Protein abundance in whole-cell lysates of dengue virus-infected human Huh7 cells [1-228 of 1824]

Huh7 human hepatoma cells were infected with dengue virus, and total cell lysates were analysed. Dengue virus is a mosquito-borne flavivirus related to Zika virus. It translates its positive-strand RNA genome on the endoplasmic reticulum as a single polyprotein and replicates within ER-derived membrane compartments.

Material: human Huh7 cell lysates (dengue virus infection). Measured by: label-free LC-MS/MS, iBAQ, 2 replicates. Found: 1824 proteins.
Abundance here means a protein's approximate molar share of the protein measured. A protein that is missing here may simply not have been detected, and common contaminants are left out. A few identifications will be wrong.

gene name	description	abundance (ppm)
H2BC14/H2BC15/H2BC9/…	Histone H2B type 1-M	37000
H4C1	Histone H4	33000
TPM4	Tropomyosin alpha-4 chain	21000
NPM1	Nucleophosmin	17000
HNRNPA1/HNRNPA1L2	Heterogeneous nuclear ribonucleoprotein A1	14000
ESD	S-formylglutathione hydrolase	13000
RPLP1	Large ribosomal subunit protein P1	11000
H3C15	Histone H3.2	11000
S100P	Protein S100-P	11000
TUBB4B	Tubulin beta-4B chain	10000
ENO1	Alpha-enolase	10000
H2AC7/H2AC14/H2AC12/…	Histone H2A type 1-D	9900
HNRNPA2B1	Heterogeneous nuclear ribonucleoproteins A2/B1	9100
GAPDH	Glyceraldehyde-3-phosphate dehydrogenase	9100
EEF1A1/EEF1A1P5	Elongation factor 1-alpha 1	8700
PPIA	Peptidyl-prolyl cis-trans isomerase A	8500
HSP90B1	Endoplasmin	8200
TUBA1C	Tubulin alpha-1C chain	8000
UCHL1	Ubiquitin carboxyl-terminal hydrolase isozyme L1	7900
HSPA5	Endoplasmic reticulum chaperone BiP	7900
CALM2	Calmodulin	7700
GSTP1	Glutathione S-transferase P	7400
ANXA2/ANXA2P2	Annexin A2	7300
UBA52/UBC	Ubiquitin-ribosomal protein eL40 fusion protein	7100
H2AZ2/H2AZ1	Histone H2A.V	6700
PTMA	Prothymosin alpha	6600
VIM	Vimentin	6500
S100A6	Protein S100-A6	6400
HSP90AA1	Heat shock protein HSP 90-alpha	6000
ALDOA	Fructose-bisphosphate aldolase A	6000
PRDX1	Peroxiredoxin-1	5900
HSPA8	Heat shock cognate 71 kDa protein	5900
NCALD	Neurocalcin-delta	5300
HNRNPL	Heterogeneous nuclear ribonucleoprotein L	5200
PFN1	Profilin-1	5200
YWHAE	14-3-3 protein epsilon	5100
RPL18	Large ribosomal subunit protein eL18	5100
EIF5A/EIF5AL1	Eukaryotic translation initiation factor 5A-1	5000
SNRPG/SNRPGP15	Small nuclear ribonucleoprotein G	5000
P4HB	Protein disulfide-isomerase	4800
YWHAZ	14-3-3 protein zeta/delta	4600
PDIA3	Protein disulfide-isomerase A3	4600
RPS29	Small ribosomal subunit protein uS14	4500
RPS8	Small ribosomal subunit protein eS8	4400
CALR	Calreticulin	4400
ACTB	Actin beta	4200
HMGA2	High mobility group protein HMGI-C	4200
CDK1	Cyclin-dependent kinase 1	4000
HNRNPC	Heterogeneous nuclear ribonucleoproteins C1/C2	4000
RPSA	Small ribosomal subunit protein uS2	3900
HSP90AB1	Heat shock protein HSP 90-beta	3700
F7	Coagulation factor VII	3700
H1-4	Histone H1.4	3700
CKB	Creatine kinase B-type	3600
PKM	Pyruvate kinase PKM	3400
GANAB	Neutral alpha-glucosidase AB	3400
RPL7A	Large ribosomal subunit protein eL8	3300
RPLP2	Large ribosomal subunit protein P2	3300
CFL1	Cofilin-1	3200
S100A11	Protein S100-A11	3100
HNRNPH1	Heterogeneous nuclear ribonucleoprotein H	3100
RPS12	Small ribosomal subunit protein eS12	3100
HNRNPK	Heterogeneous nuclear ribonucleoprotein K	3000
TPI1	Triosephosphate isomerase	3000
PGAM1	Phosphoglycerate mutase 1	2900
YWHAB	14-3-3 protein beta/alpha	2900
PDIA6	Protein disulfide-isomerase A6	2900
RPS15	Small ribosomal subunit protein uS19	2800
YWHAQ	14-3-3 protein theta	2800
MARCKSL1	MARCKS-related protein	2800
ERP29	Endoplasmic reticulum resident protein 29	2700
ERH	Enhancer of rudimentary homolog	2700
SERPINH1	Serpin H1	2600
RAB1B	Ras-related protein Rab-1B	2500
CBX3	Chromobox protein homolog 3	2500
SLC25A3	Solute carrier family 25 member 3	2500
YBX1	Y-box-binding protein 1	2500
RPS14	Small ribosomal subunit protein uS11	2500
RPL22	Large ribosomal subunit protein eL22	2400
NCL	Nucleolin	2400
RPS27	Small ribosomal subunit protein eS27	2400
LDHA	L-lactate dehydrogenase A chain	2400
RPN2	Dolichyl-diphosphooligosaccharide--protein glycosyltransferase subunit 2	2300
RTN4	Reticulon-4	2300
RPS27A	Ubiquitin-ribosomal protein eS31 fusion protein	2200
CANX	Calnexin	2200
VCP	Transitional endoplasmic reticulum ATPase	2200
RPL7	Large ribosomal subunit protein uL30	2200
TXNDC5	Thioredoxin domain-containing protein 5	2100
H2BC21/H2BC3/H2BC17/…	Histone H2B type 2-E	2100
HNRNPAB	Heterogeneous nuclear ribonucleoprotein A/B	2100
H2AC6/H2AC25/H2AC4	Histone H2A type 1-C	2000
PRDX4	Peroxiredoxin-4	2000
HNRNPD	Heterogeneous nuclear ribonucleoprotein D0	2000
NIPSNAP1	Protein NipSnap homolog 1	2000
CALU	Calumenin	2000
VDAC1	Non-selective voltage-gated ion channel VDAC1	1900
RPL13	Large ribosomal subunit protein eL13	1900
RPS28	Small ribosomal subunit protein eS28	1900
S100A10	Protein S100-A10	1900
CNPY2	Protein canopy homolog 2	1900
SET/SETSIP	Protein SET	1900
EBP	EBP cholestenol delta-isomerase	1900
RACK1	Small ribosomal subunit protein RACK1	1800
PRKCSH	Glucosidase 2 subunit beta	1800
DNAJB2/ATP5F1A	DnaJ homolog subfamily B member 2	1800
XRCC5	X-ray repair cross-complementing protein 5	1800
PDIA4	Protein disulfide-isomerase A4	1800
EIF4A1	Eukaryotic initiation factor 4A-I	1800
RPS6	Small ribosomal subunit protein eS6	1800
RPS21	Small ribosomal subunit protein eS21	1700
ARF1	ADP-ribosylation factor 1	1700
SLC25A6	ADP/ATP translocase 3	1700
RPL30	Large ribosomal subunit protein eL30	1700
HSPA1B/HSPA1A	Heat shock 70 kDa protein 1B	1700
RPL36	Large ribosomal subunit protein eL36	1700
ATP5MF	ATP synthase F(0) complex subunit f, mitochondrial	1700
YWHAG	14-3-3 protein gamma	1700
EEF1D	Elongation factor 1-delta	1700
SRSF3	Serine/arginine-rich splicing factor 3	1700
RPN1	Dolichyl-diphosphooligosaccharide--protein glycosyltransferase subunit 1	1700
TUBA1B	Tubulin alpha-1B chain	1700
EEF2	Elongation factor 2	1600
SNRPD1	Small nuclear ribonucleoprotein Sm D1	1600
RPL19	Large ribosomal subunit protein eL19	1600
RPS23	Small ribosomal subunit protein uS12	1600
RPL27A	Large ribosomal subunit protein uL15	1600
RPS5	Small ribosomal subunit protein uS7	1600
MYL6	Myosin light polypeptide 6	1600
RAN	GTP-binding nuclear protein Ran	1600
ATP6V1A	V-type proton ATPase catalytic subunit A	1600
HIGD1A/CLEC11A	HIG1 domain family member 1A, mitochondrial	1500
DPY30	Protein dpy-30 homolog	1500
RPL14	Large ribosomal subunit protein eL14	1500
RPL5	Large ribosomal subunit protein uL18	1500
RPL10	Large ribosomal subunit protein uL16	1500
ATP1A1	Sodium/potassium-transporting ATPase subunit alpha-1	1500
RPL15	Large ribosomal subunit protein eL15	1500
EEF1G	Elongation factor 1-gamma	1500
PEBP1	Phosphatidylethanolamine-binding protein 1	1500
PPIB	Peptidyl-prolyl cis-trans isomerase B	1500
RPS3	Small ribosomal subunit protein uS3	1400
RPS3A	Small ribosomal subunit protein eS1	1400
PTGES3	Prostaglandin E synthase 3	1400
ACTG1	Actin gamma 1	1400
RPL3	Large ribosomal subunit protein uL3	1400
PCBP1	Poly(rC)-binding protein 1	1400
HMGB1	High mobility group protein B1	1400
RPS24	Small ribosomal subunit protein eS24	1400
RPL27	Large ribosomal subunit protein eL27	1400
RPL6	Large ribosomal subunit protein eL6	1400
RPL32	Large ribosomal subunit protein eL32	1400
CTSD	Cathepsin D	1400
HSPB1	Heat shock protein beta-1	1400
ACTR3	Actin-related protein 3	1400
RPL26	Large ribosomal subunit protein uL24	1300
CYB5B	Cytochrome b5 type B	1300
HSD17B10	3-hydroxyacyl-CoA dehydrogenase type-2	1300
TUBB	Tubulin beta chain	1300
CKAP4	Cytoskeleton-associated protein 4	1300
SNRPF	Small nuclear ribonucleoprotein F	1300
RPL23A	Large ribosomal subunit protein uL23	1300
RPS17	Small ribosomal subunit protein eS17	1300
CLIC1	Chloride intracellular channel protein 1	1200
CAPZB	F-actin-capping protein subunit beta	1200
PGK1	Phosphoglycerate kinase 1	1200
BSG	Basigin	1200
RAB6A/RAB6B	Ras-related protein Rab-6A	1200
NONO	Non-POU domain-containing octamer-binding protein	1200
GNB1	Guanine nucleotide-binding protein G(I)/G(S)/G(T) subunit beta-1	1200
RAB7A	Ras-related protein Rab-7a	1200
EEF1B2	Elongation factor 1-beta	1200
RPL38	Large ribosomal subunit protein eL38	1200
DDOST	Dolichyl-diphosphooligosaccharide--protein glycosyltransferase 48 kDa subunit	1200
RPS18	Small ribosomal subunit protein uS13	1200
RPS25	Small ribosomal subunit protein eS25	1200
RPL21	Large ribosomal subunit protein eL21	1200
PHB1	Prohibitin 1	1200
MIF	Macrophage migration inhibitory factor	1100
RPLP0/RPLP0P6	Large ribosomal subunit protein uL10	1100
YPEL5	Protein yippee-like 5	1100
FASN	Fatty acid synthase	1100
RPL10A	Large ribosomal subunit protein uL1	1100
HNRNPA3	Heterogeneous nuclear ribonucleoprotein A3	1100
FIS1	Mitochondrial fission 1 protein	1100
SNRPE	Small nuclear ribonucleoprotein E	1100
ATL3	Atlastin-3	1100
CCT5	T-complex protein 1 subunit epsilon	1100
HNRNPU	Heterogeneous nuclear ribonucleoprotein U	1100
SSR4	Translocon-associated protein subunit delta	1100
VDAC3	Non-selective voltage-gated ion channel VDAC3	1100
RAB11B	Ras-related protein Rab-11B	1100
TUBB2B	Tubulin beta-2B chain	1100
SNRPD3	Small nuclear ribonucleoprotein Sm D3	1100
TUBB8	Tubulin beta-8 chain	1100
RHOC	Rho-related GTP-binding protein RhoC	1000
MYDGF	Myeloid-derived growth factor	1000
DHCR24	Delta(24)-sterol reductase	1000
RPL39P5/RPL39	Putative ribosomal protein eL39-like 5	1000
RPL28	Large ribosomal subunit protein eL28	1000
AKR1C1	Aldo-keto reductase family 1 member C1	1000
RPL8	Large ribosomal subunit protein uL2	1000
TMEM109	Voltage-gated monoatomic cation channel TMEM109	1000
VDAC2	Non-selective voltage-gated ion channel VDAC2	1000
RPL11	Large ribosomal subunit protein uL5	1000
RPS26/RPS26P11	Small ribosomal subunit protein eS26	1000
SLC26A3/MDH2	Chloride anion exchanger	1000
ALDH1A1	Aldehyde dehydrogenase 1A1	1000
RPL23	Large ribosomal subunit protein uL14	1000
SRSF7	Serine/arginine-rich splicing factor 7	990
RPL35	Large ribosomal subunit protein uL29	980
RPL18A	Large ribosomal subunit protein eL20	980
RPS2	Small ribosomal subunit protein uS5	960
KPNB1	Importin subunit beta-1	960
RPS7	Small ribosomal subunit protein eS7	950
SRSF1	Serine/arginine-rich splicing factor 1	950
DDX39B	Spliceosome RNA helicase DDX39B	950
CCT2	T-complex protein 1 subunit beta	940
HNRNPM	Heterogeneous nuclear ribonucleoprotein M	940
RPL13A	Large ribosomal subunit protein uL13	940
UGDH	UDP-glucose 6-dehydrogenase	930
RAB2A	Ras-related protein Rab-2A	930
TARDBP	TAR DNA-binding protein 43	930
NME2	Nucleoside diphosphate kinase B	930
GCHFR/PRDX3	GTP cyclohydrolase 1 feedback regulatory protein	920
RPL29	Large ribosomal subunit protein eL29	920
MARCKS	Myristoylated alanine-rich C-kinase substrate	910
ATP1B1	Sodium/potassium-transporting ATPase subunit beta-1	910

Besides histones and the usual cytoskeletal and glycolytic proteins, ER chaperones rank high. These include BiP, endoplasmin, protein disulfide-isomerases, PDIA3 and calreticulin. The chromatin protein HMGA2 and the cell-cycle kinase CDK1 also appear near the top.